**S1PR1 (Sphingosine 1-phosphate receptor 1), Sus scrofa**

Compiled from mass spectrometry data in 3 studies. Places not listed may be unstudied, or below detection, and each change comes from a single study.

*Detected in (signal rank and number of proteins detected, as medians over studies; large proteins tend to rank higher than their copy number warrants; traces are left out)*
- caudate nucleus: #2600 of 5100 (1 study)
- lung: #2500 of 4600 (1 study)
- lung: #3200 of 6100 (1 study)
- cerebral cortex: #3200 of 4600 (1 study)